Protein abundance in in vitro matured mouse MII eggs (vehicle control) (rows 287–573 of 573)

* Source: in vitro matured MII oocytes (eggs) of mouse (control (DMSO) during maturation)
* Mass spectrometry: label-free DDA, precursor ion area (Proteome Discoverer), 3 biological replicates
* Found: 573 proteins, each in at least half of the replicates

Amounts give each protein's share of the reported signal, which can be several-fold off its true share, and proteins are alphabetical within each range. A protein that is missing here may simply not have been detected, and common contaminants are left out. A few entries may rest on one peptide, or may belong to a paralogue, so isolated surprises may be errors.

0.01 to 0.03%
Aladin (Aaas); ATP-binding cassette sub-family F member 3 (Abcf3); Lysophosphatidylserine lipase ABHD12 (Abhd12); Cytoplasmic aconitate hydratase (Aco1); Acyl-coenzyme A thioesterase 13 (Acot13); Aminoacyl tRNA synthase complex-interacting multifunctional protein 1 (Aimp1); A-kinase anchor protein 1, mitochondrial (Akap1); AP-1 complex subunit mu-1 (Ap1m1); AP-2 complex subunit mu (Ap2m1); MICOS complex subunit Mic27 (Apool); ADP-ribosylation factor-like protein 2 (Arl2); Armadillo repeat-containing protein 1 (Armc1); Abnormal spindle-like microcephaly-associated protein homolog (Aspm); Ankyrin repeat, SAM and basic leucine zipper domain-containing protein 1 (Asz1); Outer mitochondrial transmembrane helix translocase (Atad1); Calcium-transporting ATPase type 2C member 1 (Atp2c1).
V-type proton ATPase subunit d 1 (Atp6v0d1); V-type proton ATPase subunit H (Atp6v1h); Large proline-rich protein BAG6 (Bag6); Beclin-1 (Becn1); Bleomycin hydrolase (Blmh); 3'(2'),5'-bisphosphate nucleotidase 1 (Bpnt1); Mitotic checkpoint protein BUB3 (Bub3); Calcium-binding protein 39-like (Cab39l); Calpain-1 catalytic subunit (Capn1); Calpain-7 (Capn7); F-actin-capping protein subunit alpha-2 (Capza2); Cysteine--tRNA ligase, cytoplasmic (Cars1); Cell division control protein 42 homolog (Cdc42); Cytosolic iron-sulfur assembly component 2B (Ciao2b); Bifunctional coenzyme A synthase (Coasy); Carboxypeptidase A1 (Cpa1).
Ketimine reductase mu-crystallin (Crym); CTP synthase 2 (Ctps2); Cullin-3 (Cul3); CXXC motif containing zinc binding protein (Czib); Dynactin subunit 2 (Dctn2); Sphingolipid delta(4)-desaturase DES1 (Degs1); Protein diaphanous homolog 1 (Diaph1); DnaJ homolog subfamily B member 6 (Dnajb6); Dynamin-2 (Dnm2); Probable E3 ubiquitin-protein ligase DTX2 (Dtx2); Enoyl-CoA delta isomerase 1, mitochondrial (Eci1); Eukaryotic elongation factor 2 kinase (Eef2k); Selenocysteine-specific elongation factor (Eefsec); EH domain-containing protein 4 (Ehd4); Eukaryotic translation initiation factor 3 subunit B (Eif3b); Eukaryotic translation initiation factor 3 subunit C (Eif3c).
Eukaryotic translation initiation factor 3 subunit G (Eif3g); Eukaryotic initiation factor 4A-III (Eif4a3); Eukaryotic translation initiation factor 4 gamma 1 (Eif4g1); F-box only protein 7 (Fbxo7); Peptidyl-prolyl cis-trans isomerase FKBP3 (Fkbp3); Fibronectin type III and SPRY domain-containing protein 1 (Fsd1); Rab GDP dissociation inhibitor alpha (Gdi1); Elongation factor G, mitochondrial (Gfm1); Glycerol kinase (Gk); Glutamate dehydrogenase 1, mitochondrial (Glud1); Guanine nucleotide-binding protein G(s) subunit alpha isoforms short (Gnas); Glutathione peroxidase 3 (Gpx3); Heterogeneous nuclear ribonucleoprotein D0 (Hnrnpd); Heterogeneous nuclear ribonucleoprotein L (Hnrnpl); Protein Hook homolog 1 (Hook1); Iron-sulfur cluster co-chaperone protein HscB (Hscb).
Heat shock 70 kDa protein 1A (Hspa1a); E3 ubiquitin-protein ligase HUWE1 (Huwe1); Interferon-induced transmembrane protein 3 (Ifitm3); Inosine-5'-monophosphate dehydrogenase 2 (Impdh2); Intersectin-2 (Itsn2); Isovaleryl-CoA dehydrogenase, mitochondrial (Ivd); Chromosome-associated kinesin KIF4 (Kif4); Importin subunit alpha-7 (Kpna6); Importin subunit alpha-8 (Kpna7); Kinectin (Ktn1); Serine beta-lactamase-like protein LACTB, mitochondrial (Lactb); Acyl-protein thioesterase 2 (Lypla2); Mitotic spindle assembly checkpoint protein MAD2A (Mad2l1); Mitogen-activated protein kinase 3 (Mapk3); Microtubule-associated protein RP/EB family member 1 (Mapre1); DNA replication licensing factor MCM2 (Mcm2).
Ubiquitin carboxyl-terminal hydrolase MINDY-3 (Mindy3); Large ribosomal subunit protein bL12m (Mrpl12); S-methyl-5'-thioadenosine phosphorylase (Mtap); ATP synthase F(0) complex subunit 8 (Mtatp8); Myotubularin-related protein 9 (Mtmr9); Myeloid-derived growth factor (Mydgf); Unconventional myosin-Ib (Myo1b); N-alpha-acetyltransferase 35, NatC auxiliary subunit (Naa35); Neutral cholesterol ester hydrolase 1 (Nceh1); Protein NDRG4 (Ndrg4); NADH dehydrogenase [ubiquinone] 1 alpha subcomplex subunit 10, mitochondrial (Ndufa10); NADH dehydrogenase [ubiquinone] 1 beta subcomplex subunit 5, mitochondrial (Ndufb5); Peptide-N(4)-(N-acetyl-beta-glucosaminyl)asparagine amidase (Ngly1); Nardilysin (Nrdc); NEDD8 ultimate buster 1 (Nub1); Peroxisomal coenzyme A diphosphatase NUDT7 (Nudt7).
Ornithine aminotransferase, mitochondrial (Oat); Protein OS-9 (Os9); Protein PAT1 homolog 2 (Patl2); Prenylcysteine oxidase 1 (Pcyox1); PDZ and LIM domain protein 1 (Pdlim1); 6-phosphogluconate dehydrogenase, decarboxylating (Pgd); Membrane-associated progesterone receptor component 1 (Pgrmc1); Phosphatidylinositol 3-kinase catalytic subunit type 3 (Pik3c3); Peroxiredoxin-6 (Prdx6); Protein kinase C delta type (Prkcd); 26S proteasome regulatory subunit 6B (Psmc4); 26S proteasome non-ATPase regulatory subunit 10 (Psmd10); 26S proteasome non-ATPase regulatory subunit 14 (Psmd14); 26S proteasome non-ATPase regulatory subunit 2 (Psmd2); 26S proteasome non-ATPase regulatory subunit 6 (Psmd6); Prostacyclin synthase (Ptgis).
Ester hydrolase C11orf54 homolog (Q91V76); Ras-related protein Rab-22A (Rab22a); Ras-related protein Rab-5C (Rab5c); Retinol dehydrogenase 11 (Rdh11); Riboflavin kinase (Rfk); Mitochondrial Rho GTPase 1 (Rhot1); Replication protein A 70 kDa DNA-binding subunit (Rpa1); Large ribosomal subunit protein eL30 (Rpl30); Large ribosomal subunit protein eL33 (Rpl35a); Small ribosomal subunit protein uS14 (Rps29); Small ribosomal subunit protein uS7 (Rps5); Ras-related GTP-binding protein A (Rraga); Ras-related protein R-Ras2 (Rras2); Reticulon-3 (Rtn3); RuvB-like 1 (Ruvbl1); Phosphatidylinositol-3-phosphatase SAC1 (Sacm1l).
SUMO-activating enzyme subunit 1 (Sae1); Sorting and assembly machinery component 50 homolog (Samm50); Secretory carrier-associated membrane protein 1 (Scamp1); Sec1 family domain-containing protein 1 (Scfd1); Succinate dehydrogenase [ubiquinone] flavoprotein subunit, mitochondrial (Sdha); Protein SEC13 homolog (Sec13); Protein transport protein Sec31A (Sec31a); Septin-7 (Septin7); SERPINE1 mRNA-binding protein 1 (Serbp1); Splicing factor 3B subunit 3 (Sf3b3); Swi5-dependent recombination DNA repair protein 1 homolog (Sfr1); Small glutamine-rich tetratricopeptide repeat-containing protein alpha (Sgta); Endophilin-B2 (Sh3glb2); Superkiller complex protein 8 (Skic8); Solute carrier family 12 member 9 (Slc12a9); Monocarboxylate transporter 1 (Slc16a1).
Tricarboxylate transport protein, mitochondrial (Slc25a1); Mitochondrial dicarboxylate carrier (Slc25a10); Sorting nexin-3 (Snx3); Spastin (Spast); Sepiapterin reductase (Spr); Single-stranded DNA-binding protein, mitochondrial (Ssbp1); Stomatin-like protein 2, mitochondrial (Stoml2); Serine-threonine kinase receptor-associated protein (Strap); Small ubiquitin-related modifier 1 (Sumo1); TAR DNA-binding protein 43 (Tardbp); Tax1-binding protein 1 homolog (Tax1bp1); Transcription elongation factor A protein 1 (Tcea1); Tudor and KH domain-containing protein (Tdrkh); Mitochondrial import inner membrane translocase subunit TIM44 (Timm44); Transmembrane 9 superfamily member 4 (Tm9sf4); Transmembrane emp24 domain-containing protein 2 (Tmed2).
Tetratricopeptide repeat protein 1 (Ttc1); Tubulin--tyrosine ligase-like protein 12 (Ttll12); Dolichyl-diphosphooligosaccharide--protein glycosyltransferase subunit TUSC3 (Tusc3); Thioredoxin domain-containing protein 12 (Txndc12); Ubiquitin-conjugating enzyme E2 Z (Ube2z); UBX domain-containing protein 4 (Ubxn4); Cytochrome b-c1 complex subunit 7 (Uqcrb); Cytochrome b-c1 complex subunit 8 (Uqcrq); Vesicle-associated membrane protein 8 (Vamp8); Vacuolar protein sorting-associated protein 4A (Vps4a); Vacuolar protein sorting-associated protein VTA1 homolog (Vta1); WW domain-binding protein 2 (Wbp2); WD repeat domain phosphoinositide-interacting protein 2 (Wipi2); Exportin-1 (Xpo1); Exportin-7 (Xpo7).

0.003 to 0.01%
ATP-binding cassette sub-family F member 1 (Abcf1); sn-1-specific diacylglycerol lipase ABHD11 (Abhd11); 3-ketoacyl-CoA thiolase, mitochondrial (Acaa2); Complex I assembly factor ACAD9, mitochondrial (Acad9); Aldehyde dehydrogenase family 16 member A1 (Aldh16a1); Aldehyde dehydrogenase family 3 member A2 (Aldh3a2); AP-3 complex subunit beta-1 (Ap3b1); Rho guanine nucleotide exchange factor 7 (Arhgef7); Vesicle transport protein SEC20 (Bnip1); BolA-like protein 1 (Bola1); BolA-like protein 3 (Bola3); Phosphatidate cytidylyltransferase 1 (Cds1); Protein CIP2A (Cip2a); ATP-dependent Clp protease proteolytic subunit, mitochondrial (Clpp); CCR4-NOT transcription complex subunit 2 (Cnot2); COP9 signalosome complex subunit 7b (Cops7b); Cold shock domain-containing protein E1 (Csde1); Dynactin subunit 1 (Dctn1); L-xylulose reductase (Dcxr); DnaJ homolog subfamily B member 1 (Dnajb1); Aspartyl aminopeptidase (Dnpep); Protein DOP1B (Dop1b); Dipeptidyl peptidase 3 (Dpp3); eIF-2-alpha kinase GCN2 (Eif2ak4); Translation initiation factor eIF2B subunit beta (Eif2b2); ER membrane protein complex subunit 8 (Emc8); Extended synaptotagmin-1 (Esyt1).
Phenylalanine--tRNA ligase, mitochondrial (Fars2); Fermitin family homolog 2 (Fermt2); FHF complex subunit HOOK-interacting protein 1A (Fhip1a); Formin-like protein 3 (Fmnl3); ADP-ribosylation factor-binding protein GGA3 (Gga3); Golgin subfamily A member 2 (Golga2); G2 and S phase-expressed protein 1 (Gtse1); 3-keto-steroid reductase/17-beta-hydroxysteroid dehydrogenase 7 (Hsd17b7); Kinesin-like protein KIF2A (Kif2a); Mast/stem cell growth factor receptor Kit (Kit); Kinetochore-associated protein 1 (Kntc1); Prelamin-A/C (Lmna); Protein mago nashi homolog 2 (Magohb); Dual specificity mitogen-activated protein kinase kinase 2 (Map2k2); DNA replication licensing factor MCM5 (Mcm5); MTOR-associated protein MEAK7 (Meak7); Alpha-1,3-mannosyl-glycoprotein 4-beta-N-acetylglucosaminyltransferase A (Mgat4a); Mitochondrial peptide methionine sulfoxide reductase (Msra); Methionine-R-sulfoxide reductase B3, mitochondrial (Msrb3); Phosphatidylinositol-3-phosphate phosphatase MTMR7 (Mtmr7); Myosin-10 (Myh10); N-acetylated-alpha-linked acidic dipeptidase 2 (Naalad2); ATP-dependent (S)-NAD(P)H-hydrate dehydratase (Naxd); Kinetochore protein NDC80 homolog (Ndc80); NADH dehydrogenase [ubiquinone] 1 alpha subcomplex subunit 9, mitochondrial (Ndufa9); NADH dehydrogenase [ubiquinone] iron-sulfur protein 3, mitochondrial (Ndufs3); Na(+)/H(+) exchange regulatory cofactor NHE-RF1 (Nherf1).
NACHT, LRR and PYD domains-containing protein 4E (Nlrp4e); NmrA-like family domain-containing protein 1 (Nmral1); BOS complex subunit NOMO1 (Nomo1); Uridine diphosphate glucose pyrophosphatase NUDT14 (Nudt14); Nuclear pore glycoprotein p62 (Nup62); Oxysterol-binding protein-related protein 8 (Osbpl8); Programmed cell death protein 2-like (Pdcd2l); Phosphopentomutase (Pgm2); Phosphatidylinositol 4-kinase type 2-alpha (Pi4k2a); Serine/threonine-protein phosphatase 4 regulatory subunit 1 (Ppp4r1); Serine/threonine-protein phosphatase 6 catalytic subunit (Ppp6c); Peroxiredoxin-4 (Prdx4); Pre-mRNA-processing factor 19 (Prpf19); Prothymosin alpha (Ptma); 6-pyruvoyl tetrahydrobiopterin synthase (Pts); Ras-related protein Ral-A (Rala); Ran GTPase-activating protein 1 (Rangap1); Rap1 GTPase-GDP dissociation stimulator 1 (Rap1gds1); Probable arginine--tRNA ligase, mitochondrial (Rars2); Retinol dehydrogenase 12 (Rdh12); RAB11-binding protein RELCH (Relch); Ribonuclease inhibitor (Rnh1); Ribosomal protein S6 kinase alpha-1 (Rps6ka1); Ribonucleoside-diphosphate reductase large subunit (Rrm1); Sal-like protein 4 (Sall4); Sec1 family domain-containing protein 2 (Scfd2); SHC SH2 domain-binding protein 1 (Shcbp1).
U2 small nuclear ribonucleoprotein A' (Snrpa1); Protein Spindly (Spdl1); Protein sprouty homolog 4 (Spry4); Succinate--CoA ligase [ADP/GDP-forming] subunit alpha, mitochondrial (Suclg1); Tyrosyl-DNA phosphodiesterase 2 (Tdp2); Transmembrane emp24 domain-containing protein 3 (Tmed3); Transmembrane protein 43 (Tmem43); Toll-interacting protein (Tollip); Nucleoprotein TPR (Tpr); Pachytene checkpoint protein 2 homolog (Trip13); Tetratricopeptide repeat protein 4 (Ttc4); Twinfilin-1 (Twf1); Ubiquitin-fold modifier 1 (Ufm1); UTP--glucose-1-phosphate uridylyltransferase (Ugp2); Vesicle-associated membrane protein 4 (Vamp4); Vacuolar protein sorting-associated protein 33B (Vps33b); WD repeat-containing protein 37 (Wdr37); Serine/threonine-protein kinase WNK1 (Wnk1); Centromere/kinetochore protein zw10 homolog (Zw10).

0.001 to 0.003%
Choline/ethanolamine kinase (Chkb); Conserved oligomeric Golgi complex subunit 7 (Cog7); ATP-dependent RNA helicase DHX15 (Dhx15); Eukaryotic translation elongation factor 1 epsilon-1 (Eef1e1); Sterol-4-alpha-carboxylate 3-dehydrogenase, decarboxylating (Nsdhl); Glycogen phosphorylase, brain form (Pygb); Transmembrane protein 59 (Tmem59); Ubiquitin-associated protein 2-like (Ubap2l); Uridine 5'-monophosphate synthase (Umps); Ubiquitin carboxyl-terminal hydrolase 4 (Usp4); Vacuolar protein-sorting-associated protein 25 (Vps25); WD repeat-containing protein 11 (Wdr11).